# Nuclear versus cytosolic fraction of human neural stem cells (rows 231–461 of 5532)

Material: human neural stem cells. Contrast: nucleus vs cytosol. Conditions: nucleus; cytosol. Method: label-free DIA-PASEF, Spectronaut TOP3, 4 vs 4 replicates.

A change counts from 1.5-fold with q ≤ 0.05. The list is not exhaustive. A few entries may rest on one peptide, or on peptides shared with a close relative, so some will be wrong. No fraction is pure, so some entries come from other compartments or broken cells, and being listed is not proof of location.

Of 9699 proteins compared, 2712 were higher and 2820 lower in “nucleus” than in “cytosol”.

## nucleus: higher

| gene | protein name | fold change | consistent replicates |
| --- | --- | --- | --- |
| ADNP | Activity-dependent neuroprotector homeobox protein | 17× | 4/4 |
| PWWP2A | PWWP domain-containing protein 2A | 17× | 4/4 |
| MDC1 | Mediator of DNA damage checkpoint protein 1 | 17× | 4/4 |
| ZNF687 | Zinc finger protein 687 | 17× | 4/4 |
| H2AX | Histone H2AX | 17× | 4/4 |
| CECR2 | Chromatin remodeling regulator CECR2 | 17× | 4/4 |
| BANP | Protein BANP | 17× | 4/4 |
| TOP2A | DNA topoisomerase 2-alpha | 16× | 4/4 |
| H2BC26 | Histone H2B type 3-B | 16× | 4/4 |
| ZNF362 | Zinc finger protein 362 | 16× | 4/4 |
| GATAD2B | Transcriptional repressor p66-beta | 16× | 4/4 |
| RLF | Zinc finger protein Rlf | 16× | 4/4 |
| ZNF532 | Zinc finger protein 532 | 16× | 4/4 |
| CBX5 | Chromobox protein homolog 5 | 16× | 4/4 |
| DNMT1 | DNA (cytosine-5)-methyltransferase 1 | 16× | 4/4 |
| EHMT2 | Histone-lysine N-methyltransferase EHMT2 | 16× | 4/4 |
| RALY | RNA-binding protein Raly | 16× | 4/4 |
| UBP1 | Upstream-binding protein 1 | 16× | 4/4 |
| MSL2 | E3 ubiquitin-protein ligase MSL2 | 16× | 4/4 |
| MSL1 | Male-specific lethal 1 homolog | 16× | 4/4 |
| USP48 | Ubiquitin carboxyl-terminal hydrolase 48 | 15× | 4/4 |
| BEND3 | BEN domain-containing protein 3 | 15× | 4/4 |
| SMARCD2 | SWI/SNF-related matrix-associated actin-dependent regulator of chromatin subfamily D member 2 | 15× | 4/4 |
| SALL1 | Sal-like protein 1 | 15× | 4/4 |
| ARID3B | AT-rich interactive domain-containing protein 3B | 15× | 4/4 |
| KDM5B | Lysine-specific demethylase 5B | 15× | 4/4 |
| TFAP4 | Transcription factor AP-4 | 15× | 4/4 |
| AHCTF1 | Protein ELYS | 15× | 4/4 |
| SMARCE1 | SWI/SNF-related matrix-associated actin-dependent regulator of chromatin subfamily E member 1 | 15× | 4/4 |
| ORC1 | Origin recognition complex subunit 1 | 14× | 4/4 |
| UBTF | Nucleolar transcription factor 1 | 14× | 4/4 |
| RAI1 | Retinoic acid-induced protein 1 | 14× | 4/4 |
| BAZ2A | Bromodomain adjacent to zinc finger domain protein 2A | 14× | 4/4 |
| SMARCA5 | SWI/SNF-related matrix-associated actin-dependent regulator of chromatin subfamily A member 5 | 14× | 4/4 |
| SRCAP | Helicase SRCAP | 14× | 4/4 |
| PHF20 | PHD finger protein 20 | 14× | 4/4 |
| HIRA | Protein HIRA | 14× | 4/4 |
| KDM1B | Lysine-specific histone demethylase 2 | 14× | 4/4 |
| BCL7C | B-cell CLL/lymphoma 7 protein family member C | 14× | 4/4 |
| HMGN4 | High mobility group nucleosome-binding domain-containing protein 4 | 14× | 4/4 |
| HMG20A | High mobility group protein 20A | 13× | 4/4 |
| POU2F1 | POU domain, class 2, transcription factor 1 | 13× | 4/4 |
| DACH2 | Dachshund homolog 2 | 13× | 4/4 |
| SREK1 | Splicing regulatory glutamine/lysine-rich protein 1 | 13× | 4/4 |
| HMGN2 | Non-histone chromosomal protein HMG-17 | 13× | 4/4 |
| L3MBTL3 | Lethal(3)malignant brain tumor-like protein 3 | 13× | 4/4 |
| KDM2A | Lysine-specific demethylase 2A | 13× | 4/4 |
| SAMD1 | Sterile alpha motif domain-containing protein 1 | 13× | 4/4 |
| CHD2 | Chromodomain-helicase-DNA-binding protein 2 | 13× | 4/4 |
| KHDRBS3 | KH domain-containing, RNA-binding, signal transduction-associated protein 3 | 13× | 4/4 |
| HIC2 | Hypermethylated in cancer 2 protein | 13× | 4/4 |
| TMEM209 | Transmembrane protein 209 | 13× | 4/4 |
| FOXP4 | Forkhead box protein P4 | 13× | 4/4 |
| MTA1 | Metastasis-associated protein MTA1 | 13× | 4/4 |
| SP3 | Transcription factor Sp3 | 13× | 4/4 |
| SMPD4 | Sphingomyelin phosphodiesterase 4 | 13× | 4/4 |
| CEBPG | CCAAT/enhancer-binding protein gamma | 13× | 4/4 |
| ZNF710 | Zinc finger protein 710 | 12× | 4/4 |
| ACIN1 | Apoptotic chromatin condensation inducer in the nucleus | 12× | 4/4 |
| MEAF6 | Chromatin modification-related protein MEAF6 | 12× | 4/4 |
| HOMEZ | Homeobox and leucine zipper protein Homez | 12× | 4/4 |
| ZNF428 | Zinc finger protein 428 | 12× | 4/4 |
| CHD4 | Chromodomain-helicase-DNA-binding protein 4 | 12× | 4/4 |
| HMGN5 | High mobility group nucleosome-binding domain-containing protein 5 | 12× | 4/4 |
| CTDSPL2 | CTD small phosphatase-like protein 2 | 12× | 4/4 |
| CBX1 | Chromobox protein homolog 1 | 12× | 4/4 |
| MRGBP | MRG/MORF4L-binding protein | 12× | 4/4 |
| MPHOSPH8 | M-phase phosphoprotein 8 | 12× | 4/4 |
| ATRX | Transcriptional regulator ATRX | 12× | 4/4 |
| JUND | Transcription factor JunD | 12× | 4/4 |
| ZNF143 | Zinc finger protein 143 | 12× | 4/4 |
| CDK2AP1 | Cyclin-dependent kinase 2-associated protein 1 | 12× | 4/4 |
| ZNF580 | Zinc finger protein 580 | 12× | 4/4 |
| SUPT16H | FACT complex subunit SPT16 | 12× | 4/4 |
| MAZ | Myc-associated zinc finger protein | 12× | 4/4 |
| SUN2 | SUN domain-containing protein 2 | 12× | 4/4 |
| PRDM2 | PR domain zinc finger protein 2 | 12× | 4/4 |
| ZNF568 | Zinc finger protein 568 | 12× | 4/4 |
| C19orf47 | Uncharacterized protein C19orf47 | 12× | 4/4 |
| XPC | DNA repair protein complementing XP-C cells | 12× | 4/4 |
| MSL3 | MSL complex subunit 3 | 12× | 4/4 |
| BEND5 | BEN domain-containing protein 5 | 12× | 4/4 |
| DNTTIP2 | Deoxynucleotidyltransferase terminal-interacting protein 2 | 12× | 4/4 |
| UTP4 | U3 small nucleolar RNA-associated protein 4 homolog | 11× | 4/4 |
| ATF2 | Cyclic AMP-dependent transcription factor ATF-2 | 11× | 4/4 |
| SMARCC1 | SWI/SNF complex subunit SMARCC1 | 11× | 4/4 |
| TOP1 | DNA topoisomerase 1 | 11× | 4/4 |
| TGIF1 | Homeobox protein TGIF1 | 11× | 4/4 |

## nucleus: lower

| symbol | name | fold change | consistent replicates |
| --- | --- | --- | --- |
| UGDH | UDP-glucose 6-dehydrogenase | 5.4× | 4/4 |
| DNPEP | Aspartyl aminopeptidase | 5.4× | 4/4 |
| XPOT | Exportin-T | 5.4× | 4/4 |
| ARFGEF1 | Brefeldin A-inhibited guanine nucleotide-exchange protein 1 | 5.4× | 4/4 |
| PMM2 | Phosphomannomutase 2 | 5.4× | 4/4 |
| AK1 | Adenylate kinase isoenzyme 1 | 5.3× | 4/4 |
| PGP | Glycerol-3-phosphate phosphatase | 5.3× | 4/4 |
| MYT1 | Myelin transcription factor 1 | 5.3× | 4/4 |
| AKR7A2 | Aflatoxin B1 aldehyde reductase member 2 | 5.3× | 4/4 |
| NUBP2 | Cytosolic Fe-S cluster assembly factor NUBP2 | 5.3× | 4/4 |
| FKBP15 | FK506-binding protein 15 | 5.3× | 4/4 |
| AS3MT | Arsenite methyltransferase | 5.3× | 4/4 |
| SUCLG1 | Succinate--CoA ligase [ADP/GDP-forming] subunit alpha, mitochondrial | 5.3× | 4/4 |
| BDH2 | Dehydrogenase/reductase SDR family member 6 | 5.3× | 4/4 |
| PEBP1 | Phosphatidylethanolamine-binding protein 1 | 5.3× | 4/4 |
| RUFY1 | RUN and FYVE domain-containing protein 1 | 5.2× | 4/4 |
| PGM3 | Phosphoacetylglucosamine mutase | 5.2× | 4/4 |
| HDDC2 | 5'-deoxynucleotidase HDDC2 | 5.2× | 4/4 |
| CSPG4 | Chondroitin sulfate proteoglycan 4 | 5.2× | 4/4 |
| GLRX3 | Glutaredoxin-3 | 5.2× | 4/4 |
| C5orf22 | UPF0489 protein C5orf22 | 5.2× | 4/4 |
| BCL9 | B-cell CLL/lymphoma 9 protein | 5.2× | 4/4 |
| DHFR | Dihydrofolate reductase | 5.2× | 4/4 |
| NIT2 | Omega-amidase NIT2 | 5.2× | 4/4 |
| PBK | Lymphokine-activated killer T-cell-originated protein kinase | 5.2× | 4/4 |
| PSME1 | Proteasome activator complex subunit 1 | 5.2× | 4/4 |
| MYG1 | MYG1 exonuclease | 5.2× | 4/4 |
| GCN1 | Stalled ribosome sensor GCN1 | 5.1× | 4/4 |
| CDC37 | Hsp90 co-chaperone Cdc37 | 5.1× | 4/4 |
| ECHS1 | Enoyl-CoA hydratase, mitochondrial | 5.1× | 4/4 |
| ALDH4A1 | Delta-1-pyrroline-5-carboxylate dehydrogenase, mitochondrial | 5.1× | 4/4 |
| ARHGDIA | Rho GDP-dissociation inhibitor 1 | 5.1× | 4/4 |
| PPA1 | Inorganic pyrophosphatase | 5.1× | 4/4 |
| NAMPT | Nicotinamide phosphoribosyltransferase | 5.1× | 4/4 |
| PDXP | Chronophin | 5.1× | 4/4 |
| SGTB | Small glutamine-rich tetratricopeptide repeat-containing protein beta | 5× | 4/4 |
| MVD | Diphosphomevalonate decarboxylase | 5× | 4/4 |
| PANK4 | 4'-phosphopantetheine phosphatase | 5× | 4/4 |
| HSP90AA4P | Putative heat shock protein HSP 90-alpha A4 | 5× | 4/4 |
| OXCT1 | Succinyl-CoA:3-ketoacid coenzyme A transferase 1, mitochondrial | 5× | 4/4 |
| PRPSAP1 | Phosphoribosyl pyrophosphate synthase-associated protein 1 | 5× | 4/4 |
| CSE1L | Exportin-2 | 5× | 4/4 |
| CNDP2 | Cytosolic non-specific dipeptidase | 5× | 4/4 |
| OGA | Protein O-GlcNAcase | 5× | 4/4 |
| SUOX | Sulfite oxidase, mitochondrial | 5× | 4/4 |
| GMPPA | Mannose-1-phosphate guanylyltransferase regulatory subunit alpha | 5× | 4/4 |
| CIP2A | Protein CIP2A | 5× | 4/4 |
| AHCY | Adenosylhomocysteinase | 5× | 4/4 |
| MAT2B | Methionine adenosyltransferase 2 subunit beta | 5× | 4/4 |
| GART | Trifunctional purine biosynthetic protein adenosine-3 | 5× | 4/4 |
| NUDCD1 | NudC domain-containing protein 1 | 5× | 4/4 |
| TBPL1 | TATA box-binding protein-like 1 | 4.9× | 4/4 |
| WDR11 | WD repeat-containing protein 11 | 4.9× | 4/4 |
| PSME4 | Proteasome activator complex subunit 4 | 4.9× | 4/4 |
| MTAP | S-methyl-5'-thioadenosine phosphorylase | 4.9× | 4/4 |
| PMVK | Phosphomevalonate kinase | 4.9× | 4/4 |
| TBCD | Tubulin-specific chaperone D | 4.9× | 4/4 |
| CAPNS1 | Calpain small subunit 1 | 4.9× | 4/4 |
| PYGO2 | Pygopus homolog 2 | 4.9× | 4/4 |
| GLS | Glutaminase kidney isoform, mitochondrial | 4.9× | 4/4 |
| GSTO1 | Glutathione S-transferase omega-1 | 4.9× | 4/4 |
| TALDO1 | Transaldolase | 4.9× | 4/4 |
| ZYX | Zyxin | 4.9× | 4/4 |
| ECPAS | Proteasome adapter and scaffold protein ECM29 | 4.9× | 4/4 |
| GGCT | Gamma-glutamylcyclotransferase | 4.9× | 4/4 |
| PSMB6 | Proteasome subunit beta type-6 | 4.9× | 4/4 |
| IPO11 | Importin-11 | 4.8× | 4/4 |
| THUMPD1 | THUMP domain-containing protein 1 | 4.8× | 4/4 |
| IDH1 | Isocitrate dehydrogenase [NADP] cytoplasmic | 4.8× | 4/4 |
| PSMC4 | 26S proteasome regulatory subunit 6B | 4.8× | 4/4 |
| TTLL12 | Tubulin--tyrosine ligase-like protein 12 | 4.8× | 4/4 |
| ASAP3 | Arf-GAP with SH3 domain, ANK repeat and PH domain-containing protein 3 | 4.8× | 4/4 |
| REXO2 | Oligoribonuclease, mitochondrial | 4.8× | 4/4 |
| UROD | Uroporphyrinogen decarboxylase | 4.8× | 4/4 |
| COG4 | Conserved oligomeric Golgi complex subunit 4 | 4.8× | 4/4 |
| GLUL | Glutamine synthetase | 4.8× | 4/4 |
| MTOR | Serine/threonine-protein kinase mTOR | 4.8× | 4/4 |
| MRI1 | Methylthioribose-1-phosphate isomerase | 4.8× | 4/4 |
| ASMTL | Probable bifunctional dTTP/UTP pyrophosphatase/methyltransferase protein | 4.8× | 4/4 |
| SUCLA2 | Succinate--CoA ligase [ADP-forming] subunit beta, mitochondrial | 4.8× | 4/4 |
| PSPH | Phosphoserine phosphatase | 4.8× | 4/4 |
| LGSN | Lengsin | 4.8× | 4/4 |
| SHPK | Sedoheptulokinase | 4.8× | 4/4 |
| ARFIP1 | Arfaptin-1 | 4.8× | 4/4 |
| PFAS | Phosphoribosylformylglycinamidine synthase | 4.8× | 4/4 |
| ASRGL1 | Isoaspartyl peptidase/L-asparaginase | 4.8× | 4/4 |
| PHACTR4 | Phosphatase and actin regulator 4 | 4.8× | 4/4 |
| CHORDC1 | Cysteine and histidine-rich domain-containing protein 1 | 4.8× | 4/4 |

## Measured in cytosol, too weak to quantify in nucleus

| gene name | description | replicates detected |
| --- | --- | --- |
| TPK1 | Thiamine pyrophosphokinase 1 | 4/4 |
| DAP | Death-associated protein 1 | 4/4 |
| NUDT7 | Peroxisomal coenzyme A diphosphatase NUDT7 | 4/4 |
| C15orf39 | Uncharacterized protein C15orf39 | 4/4 |
| ATG2A | Autophagy-related protein 2 homolog A | 4/4 |
| CALB1 | Calbindin | 4/4 |
| SH3BGR | SH3 domain-binding glutamic acid-rich protein | 4/4 |
| LRRC28 | Leucine-rich repeat-containing protein 28 | 4/4 |
| FAM185A | Protein FAM185A | 4/4 |
| CDC25B | M-phase inducer phosphatase 2 | 4/4 |
| ADPRM | Manganese-dependent ADP-ribose/CDP-alcohol diphosphatase | 4/4 |
| RENBP | N-acylglucosamine 2-epimerase | 4/4 |
| RUSC2 | AP-4 complex accessory subunit RUSC2 | 4/4 |
| SNX16 | Sorting nexin-16 | 4/4 |
| L3HYPDH | Trans-3-hydroxy-L-proline dehydratase | 4/4 |
| FAM53B | Protein FAM53B | 4/4 |
| ANKRD10 | Ankyrin repeat domain-containing protein 10 | 4/4 |
| EXD3 | Exonuclease mut-7 homolog | 4/4 |
| NOL3 | Nucleolar protein 3 | 4/4 |
| DNAAF4 | Dynein axonemal assembly factor 4 | 4/4 |
| CARD8 | Caspase recruitment domain-containing protein 8 | 4/4 |
| MINDY1 | Ubiquitin carboxyl-terminal hydrolase MINDY-1 | 4/4 |
| MORN1 | MORN repeat-containing protein 1 | 4/4 |
| ARFGEF3 | Brefeldin A-inhibited guanine nucleotide-exchange protein 3 | 4/4 |
| MAP3K3 | Mitogen-activated protein kinase kinase kinase 3 | 4/4 |
| RELB | Transcription factor RelB | 4/4 |
| JMJD4 | 2-oxoglutarate and iron-dependent oxygenase JMJD4 | 4/4 |
| NIBAN1 | Protein Niban 1 | 4/4 |
| STOML1 | Stomatin-like protein 1 | 4/4 |
| ANKRD13B | Ankyrin repeat domain-containing protein 13B | 4/4 |
| ZNF773 | Zinc finger protein 773 | 4/4 |
| SMOX | Spermine oxidase | 4/4 |
| GPRASP1 | G-protein coupled receptor-associated sorting protein 1 | 4/4 |
| BORCS8 | BLOC-1-related complex subunit 8 | 4/4 |
| RIN2 | Ras and Rab interactor 2 | 4/4 |
| RUBCN | Run domain Beclin-1-interacting and cysteine-rich domain-containing protein | 4/4 |
| MAPK8IP1 | C-Jun-amino-terminal kinase-interacting protein 1 | 4/4 |
| ICA1 | Islet cell autoantigen 1 | 4/4 |
| PIK3AP1 | Phosphoinositide 3-kinase adapter protein 1 | 4/4 |
| DNAJC12 | DnaJ homolog subfamily C member 12 | 4/4 |
| RAB11FIP4 | Rab11 family-interacting protein 4 | 4/4 |
| MLH3 | DNA mismatch repair protein Mlh3 | 4/4 |
| FAM216A | Protein FAM216A | 4/4 |
| GUCY1A1 | Guanylate cyclase soluble subunit alpha-1 | 4/4 |
| TNFAIP3 | Tumor necrosis factor alpha-induced protein 3 | 4/4 |
| ZNF490 | Zinc finger protein 490 | 4/4 |
| ARHGAP6 | Rho GTPase-activating protein 6 | 4/4 |
| TTC39B | Tetratricopeptide repeat protein 39B | 4/4 |
| PDZRN3 | E3 ubiquitin-protein ligase PDZRN3 | 4/4 |
| SULT4A1 | Sulfotransferase 4A1 | 4/4 |
| PHACTR1 | Phosphatase and actin regulator 1 | 4/4 |
| MDM2 | E3 ubiquitin-protein ligase Mdm2 | 4/4 |
| DENND1B | DENN domain-containing protein 1B | 4/4 |
| CTF1 | Cardiotrophin-1 | 4/4 |
| BBS10 | BBSome complex assembly protein BBS10 | 4/4 |